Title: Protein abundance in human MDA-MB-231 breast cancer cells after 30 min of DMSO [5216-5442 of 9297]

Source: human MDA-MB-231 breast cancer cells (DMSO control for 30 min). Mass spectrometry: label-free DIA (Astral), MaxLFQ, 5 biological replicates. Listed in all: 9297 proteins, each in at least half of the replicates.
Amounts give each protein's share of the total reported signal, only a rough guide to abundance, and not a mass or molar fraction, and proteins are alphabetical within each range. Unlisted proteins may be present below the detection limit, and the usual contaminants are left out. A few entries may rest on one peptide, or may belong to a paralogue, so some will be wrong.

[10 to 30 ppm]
- AKAP11 (A-kinase anchor protein 11) [Q9UKA4]
- ATG2B (Autophagy-related protein 2 homolog B) [Q96BY7]
- ATRAID (All-trans retinoic acid-induced differentiation factor) [Q6UW56]
- BCL7B (B-cell CLL/lymphoma 7 protein family member B) [Q9BQE9]
- BPNT2 (Golgi-resident adenosine 3',5'-bisphosphate 3'-phosphatase) [Q9NX62]
- CBX8 (Chromobox protein homolog 8) [Q9HC52]
- CCRL2 (C-C chemokine receptor-like 2) [O00421]
- CDH1 (Cadherin-1) [P12830]
- CDR2L (Cerebellar degeneration-related protein 2-like) [Q86X02]
- CENPQ (Centromere protein Q) [Q7L2Z9]
- CINP (Cyclin-dependent kinase 2-interacting protein) [Q9BW66]
- CMC1 (COX assembly mitochondrial protein homolog) [Q7Z7K0]
- COG1 (Conserved oligomeric Golgi complex subunit 1) [Q8WTW3]
- CXorf38 (Uncharacterized protein CXorf38) [Q8TB03]
- CYSTM1 (Cysteine-rich and transmembrane domain-containing protein 1) [Q9H1C7]
- DPY19L1 (Protein C-mannosyl-transferase DPY19L1) [Q2PZI1]
- DVL1 (Segment polarity protein dishevelled homolog DVL-1) [O14640]
- ENOSF1 (Mitochondrial enolase superfamily member 1) [Q7L5Y1]
- GALNT3 (Polypeptide N-acetylgalactosaminyltransferase 3) [Q14435]
- GM2A (Ganglioside GM2 activator) [P17900]
- GPATCH4 (G patch domain-containing protein 4) [Q5T3I0]
- IFT22 (Intraflagellar transport protein 22 homolog) [Q9H7X7]
- IFT81 (Intraflagellar transport protein 81 homolog) [Q8WYA0]
- KCTD9 (BTB/POZ domain-containing protein KCTD9) [Q7L273]
- KDELR1 (ER lumen protein-retaining receptor 1) [P24390]
- KIF21A (Kinesin-like protein KIF21A) [Q7Z4S6]
- MAP3K7 (Mitogen-activated protein kinase kinase kinase 7) [O43318]
- MEN1 (Menin) [O00255]
- MLKL (Mixed lineage kinase domain-like protein) [Q8NB16]
- NFATC2 (Nuclear factor of activated T-cells, cytoplasmic 2) [Q13469]
- NME3 (Nucleoside diphosphate kinase 3) [Q13232]
- NPEPL1 (Probable aminopeptidase NPEPL1) [Q8NDH3]
- NSMCE1 (Non-structural maintenance of chromosomes element 1 homolog) [Q8WV22]
- OSBPL11 (Oxysterol-binding protein-related protein 11) [Q9BXB4]
- OSMR (Oncostatin-M-specific receptor subunit beta) [Q99650]
- PARS2 (Probable proline--tRNA ligase, mitochondrial) [Q7L3T8]
- PDF (Peptide deformylase, mitochondrial) [Q9HBH1]
- PIK3R1 (Phosphatidylinositol 3-kinase regulatory subunit alpha) [P27986]
- PSMG4 (Proteasome assembly chaperone 4) [Q5JS54]
- PTPN9 (Tyrosine-protein phosphatase non-receptor type 9) [P43378]
- RABEPK (Rab9 effector protein with kelch motifs) [Q7Z6M1]
- RABL3 (Rab-like protein 3) [Q5HYI8]
- RAD18 (E3 ubiquitin-protein ligase RAD18) [Q9NS91]
- RASSF7 (Ras association domain-containing protein 7) [Q02833]
- RCOR3 (REST corepressor 3) [Q9P2K3]
- RND3 (Rho-related GTP-binding protein RhoE) [P61587]
- RPP25L (Ribonuclease P protein subunit p25-like protein) [Q8N5L8]
- SDE2 (Splicing regulator SDE2) [Q6IQ49]
- SFXN2 (Sideroflexin-2) [Q96NB2]
- SMIM20 (Small integral membrane protein 20) [Q8N5G0]
- SRFBP1 (Serum response factor-binding protein 1) [Q8NEF9]
- STAU2 (Double-stranded RNA-binding protein Staufen homolog 2) [Q9NUL3]
- TNC (Tenascin) [P24821]
- TNK1 (Non-receptor tyrosine-protein kinase TNK1) [Q13470]
- TRIM24 (Transcription intermediary factor 1-alpha) [O15164]
- TUFT1 (Tuftelin) [Q9NNX1]
- UBR1 (E3 ubiquitin-protein ligase UBR1) [Q8IWV7]
- VPS72 (Vacuolar protein sorting-associated protein 72 homolog) [Q15906]
- WDFY3 (WD repeat and FYVE domain-containing protein 3) [Q8IZQ1]
- ZKSCAN1 (Zinc finger protein with KRAB and SCAN domains 1) [P17029]

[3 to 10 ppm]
- ACTR8 (Actin-related protein 8) [Q9H981]
- AGAP3 (Arf-GAP with GTPase, ANK repeat and PH domain-containing protein 3) [Q96P47]
- AHDC1 (Transcription factor Gibbin) [Q5TGY3]
- ALG13 (UDP-N-acetylglucosamine transferase subunit ALG13) [Q9NP73]
- AMDHD2 (N-acetylglucosamine-6-phosphate deacetylase) [Q9Y303]
- AMFR (E3 ubiquitin-protein ligase AMFR) [Q9UKV5]
- ANAPC5 (Anaphase-promoting complex subunit 5) [Q9UJX4]
- ANK3 (Ankyrin-3) [Q12955]
- ANKRD52 (Serine/threonine-protein phosphatase 6 regulatory ankyrin repeat subunit C) [Q8NB46]
- ARHGAP10 (Rho GTPase-activating protein 10) [A1A4S6]
- ATG12 (Ubiquitin-like protein ATG12) [O94817]
- ATG13 (Autophagy-related protein 13) [O75143]
- AURKAIP1 (Small ribosomal subunit protein mS38) [Q9NWT8]
- BBX (HMG box transcription factor BBX) [Q8WY36]
- BCS1L (Mitochondrial chaperone BCS1) [Q9Y276]
- BIRC5 (Baculoviral IAP repeat-containing protein 5) [O15392]
- C6orf47 (Uncharacterized protein C6orf47) [O95873]
- CAMSAP1 (Calmodulin-regulated spectrin-associated protein 1) [Q5T5Y3]
- CARNMT1 (Carnosine N-methyltransferase) [Q8N4J0]
- CCDC85C (Coiled-coil domain-containing protein 85C) [A6NKD9]
- CCDC88A (Girdin) [Q3V6T2]
- CCDC91 (Coiled-coil domain-containing protein 91) [Q7Z6B0]
- CDC20 (Cell division cycle protein 20 homolog) [Q12834]
- CDC6 (Cell division control protein 6 homolog) [Q99741]
- CDCA2 (Cell division cycle-associated protein 2) [Q69YH5]
- CENPK (Centromere protein K) [Q9BS16]
- CERS6 (Ceramide synthase 6) [Q6ZMG9]
- CHKA (Choline kinase alpha) [P35790]
- CLMN (Calmin) [Q96JQ2]
- CNOT11 (CCR4-NOT transcription complex subunit 11) [Q9UKZ1]
- COL2A1 (Collagen alpha-1(II) chain) [P02458]
- CPVL (Probable serine carboxypeptidase CPVL) [Q9H3G5]
- CSF2RA (Granulocyte-macrophage colony-stimulating factor receptor subunit alpha) [P15509]
- CXADR (Coxsackievirus and adenovirus receptor) [P78310]
- CYB5R4 (Cytochrome b5 reductase 4) [Q7L1T6]
- DDX49 (Probable ATP-dependent RNA helicase DDX49) [Q9Y6V7]
- DENND2B (DENN domain-containing protein 2B) [P78524]
- DPH3 (Diphthamide biosynthesis protein 3) [Q96FX2]
- DUS3L (tRNA-dihydrouridine(47) synthase [NAD(P)(+)]-like) [Q96G46]
- EFNB2 (Ephrin-B2) [P52799]
- EHHADH (Peroxisomal bifunctional enzyme) [Q08426]
- EHMT2 (Histone-lysine N-methyltransferase EHMT2) [Q96KQ7]
- EOGT (EGF domain-specific O-linked N-acetylglucosamine transferase) [Q5NDL2]
- EPHX4 (Epoxide hydrolase 4) [Q8IUS5]
- ERF (ETS domain-containing transcription factor ERF) [P50548]
- EXT1 (Exostosin-1) [Q16394]
- F11R (Junctional adhesion molecule A) [Q9Y624]
- FARP1 (FERM, ARHGEF and pleckstrin domain-containing protein 1) [Q9Y4F1]
- FEZ2 (Fasciculation and elongation protein zeta-2) [Q9UHY8]
- FHL1 (Four and a half LIM domains protein 1) [Q13642]
- FILIP1L (Filamin A-interacting protein 1-like) [Q4L180]
- FMC1 (Protein FMC1 homolog) [Q96HJ9]
- FOSL2 (Fos-related antigen 2) [P15408]
- FOXJ3 (Forkhead box protein J3) [Q9UPW0]
- GLRX2 (Glutaredoxin-2, mitochondrial) [Q9NS18]
- GOLGA1 (Golgin subfamily A member 1) [Q92805]
- GPATCH3 (G patch domain-containing protein 3) [Q96I76]
- GPX7 (Glutathione peroxidase 7) [Q96SL4]
- GRB10 (Growth factor receptor-bound protein 10) [Q13322]
- GTF2A2 (Transcription initiation factor IIA subunit 2) [P52657]
- GTF3C2 (General transcription factor 3C polypeptide 2) [Q8WUA4]
- HAUS5 (HAUS augmin-like complex subunit 5) [O94927]
- HAX1 (HCLS1-associated protein X-1) [O00165]
- HDAC3 (Histone deacetylase 3) [O15379]
- HELZ2 (3'-5' exoribonuclease HELZ2) [Q9BYK8]
- HMOX1 (Heme oxygenase 1) [P09601]
- HRH1 (Histamine H1 receptor) [P35367]
- INTS1 (Integrator complex subunit 1) [Q8N201]
- INTS12 (Integrator complex subunit 12) [Q96CB8]
- INTS2 (Integrator complex subunit 2) [Q9H0H0]
- KIF1C (Kinesin-like protein KIF1C) [O43896]
- KNOP1 (Lysine-rich nucleolar protein 1) [Q1ED39]
- KRTCAP2 (Dolichyl-diphosphooligosaccharide--protein glycosyltransferase subunit KCP2) [Q8N6L1]
- LAMC2 (Laminin subunit gamma-2) [Q13753]
- LDAF1 (Lipid droplet assembly factor 1) [Q96B96]
- LGR4 (Leucine-rich repeat-containing G-protein coupled receptor 4) [Q9BXB1]
- LIX1L (LIX1-like protein) [Q8IVB5]
- LLGL2 (LLGL scribble cell polarity complex component 2) [Q6P1M3]
- LUM (Lumican) [P51884]
- MAFF (Transcription factor MafF) [Q9ULX9]
- MED21 (Mediator of RNA polymerase II transcription subunit 21) [Q13503]
- MED24 (Mediator of RNA polymerase II transcription subunit 24) [O75448]
- MED6 (Mediator of RNA polymerase II transcription subunit 6) [O75586]
- MFN1 (Mitofusin-1) [Q8IWA4]
- MIF4GD (MIF4G domain-containing protein) [A9UHW6]
- MLLT1 (Protein ENL) [Q03111]
- MMTAG2 (Multiple myeloma tumor-associated protein 2) [Q9BU76]
- MOCS3 (Adenylyltransferase and sulfurtransferase MOCS3) [O95396]
- MSI2 (RNA-binding protein Musashi homolog 2) [Q96DH6]
- MT-ND4 (NADH-ubiquinone oxidoreductase chain 4) [P03905]
- MTFR1L (Mitochondrial fission regulator 1-like) [Q9H019]
- MYCBP2 (E3 ubiquitin-protein ligase MYCBP2) [O75592]
- NAA30 (N-alpha-acetyltransferase 30) [Q147X3]
- NAV1 (Neuron navigator 1) [Q8NEY1]
- NBR1 (Next to BRCA1 gene 1 protein) [Q14596]
- NCOA4 (Nuclear receptor coactivator 4) [Q13772]
- NHSL3 (NHS-like protein 3) [Q9P206]
- NKAP (NF-kappa-B-activating protein) [Q8N5F7]
- NOCT (Nocturnin) [Q9UK39]
- NPAT (Protein NPAT) [Q14207]
- NUDT14 (Uridine diphosphate glucose pyrophosphatase NUDT14) [O95848]
- PDK3 ([Pyruvate dehydrogenase (acetyl-transferring)] kinase isozyme 3, mitochondrial) [Q15120]
- PEX3 (Peroxisomal biogenesis factor 3) [P56589]
- PIMREG (Protein PIMREG) [Q9BSJ6]
- PLA2G15 (Lysosomal phospholipase A and acyltransferase) [Q8NCC3]
- PLEKHF2 (Pleckstrin homology domain-containing family F member 2) [Q9H8W4]
- PORCN (Protein-serine O-palmitoleoyltransferase porcupine) [Q9H237]
- POU2F1 (POU domain, class 2, transcription factor 1) [P14859]
- PRPF18 (Pre-mRNA-splicing factor 18) [Q99633]
- RAB29 (Ras-related protein Rab-7L1) [O14966]
- RAB3D (Ras-related protein Rab-3D) [O95716]
- RETREG2 (Reticulophagy regulator 2) [Q8NC44]
- RIPK2 (Receptor-interacting serine/threonine-protein kinase 2) [O43353]
- RMC1 (Regulator of MON1-CCZ1 complex) [Q96DM3]
- RNASET2 (Ribonuclease T2) [O00584]
- RPUSD3 (Mitochondrial mRNA pseudouridine synthase RPUSD3) [Q6P087]
- RTKN (Rhotekin) [Q9BST9]
- SBNO1 (Protein strawberry notch homolog 1) [A3KN83]
- SC5D (Lathosterol oxidase) [O75845]
- SCRN3 (Secernin-3) [Q0VDG4]
- SGCB (Beta-sarcoglycan) [Q16585]
- SH3BP5L (SH3 domain-binding protein 5-like) [Q7L8J4]
- SHARPIN (Sharpin) [Q9H0F6]
- SIRT1 (NAD-dependent protein deacetylase sirtuin-1) [Q96EB6]
- SIRT2 (NAD-dependent protein deacetylase sirtuin-2) [Q8IXJ6]
- SIRT5 (NAD-dependent protein deacylase sirtuin-5, mitochondrial) [Q9NXA8]
- SIRT6 (NAD-dependent protein deacylase sirtuin-6) [Q8N6T7]
- SLC27A5 (Long-chain fatty acid transport protein 5) [Q9Y2P5]
- SLC37A4 (Glucose-6-phosphate exchanger SLC37A4) [O43826]
- SLC7A6 (Y+L amino acid transporter 2) [Q92536]
- SLC9A1 (Sodium/hydrogen exchanger 1) [P19634]
- SLX9 (Ribosome biogenesis protein SLX9 homolog) [Q9NSI2]
- SMAD4 (Mothers against decapentaplegic homolog 4) [Q13485]
- SMAP2 (Stromal membrane-associated protein 2) [Q8WU79]
- SMC6 (Structural maintenance of chromosomes protein 6) [Q96SB8]
- SMPD1 (Sphingomyelin phosphodiesterase) [P17405]
- SNX11 (Sorting nexin-11) [Q9Y5W9]
- ST7 (Suppressor of tumorigenicity 7 protein) [Q9NRC1]
- STK32C (Serine/threonine-protein kinase 32C) [Q86UX6]
- SURF1 (Surfeit locus protein 1) [Q15526]
- TAF4 (Transcription initiation factor TFIID subunit 4) [O00268]
- TCF25 (Ribosome quality control complex subunit TCF25) [Q9BQ70]
- TERF2 (Telomeric repeat-binding factor 2) [Q15554]
- TK2 (Thymidine kinase 2, mitochondrial) [O00142]
- TMEM164 (Transmembrane protein 164) [Q5U3C3]
- TMT1A (Thiol S-methyltransferase TMT1A) [Q9H8H3]
- TNRC6B (Trinucleotide repeat-containing gene 6B protein) [Q9UPQ9]
- TRAF1 (TNF receptor-associated factor 1) [Q13077]
- TRAFD1 (TRAF-type zinc finger domain-containing protein 1) [O14545]
- TRAPPC2/TRAPPC2B (Trafficking protein particle complex subunit 2) [P0DI81]
- TRIM4 (E3 ubiquitin-protein ligase TRIM4) [Q9C037]
- TRIT1 (tRNA dimethylallyltransferase) [Q9H3H1]
- TRMT10A (tRNA methyltransferase 10 homolog A) [Q8TBZ6]
- TSPYL5 (Testis-specific Y-encoded-like protein 5) [Q86VY4]
- TTK (Dual specificity protein kinase TTK) [P33981]
- TYSND1 (Peroxisomal leader peptide-processing protease) [Q2T9J0]
- ULBP2 (UL16-binding protein 2) [Q9BZM5]
- USE1 (Vesicle transport protein USE1) [Q9NZ43]
- VPS39 (Vam6/Vps39-like protein) [Q96JC1]
- VRK2 (Serine/threonine-protein kinase VRK2) [Q86Y07]
- WDCP (WD repeat and coiled-coil-containing protein) [Q9H6R7]
- WIPF1 (WAS/WASL-interacting protein family member 1) [O43516]
- ZC3H13 (Zinc finger CCCH domain-containing protein 13) [Q5T200]
- ZFAND5 (AN1-type zinc finger protein 5) [O76080]
- ZNF318 (Zinc finger protein 318) [Q5VUA4]
- ZNF512 (Zinc finger protein 512) [Q96ME7]
- ZYG11B (Protein zyg-11 homolog B) [Q9C0D3]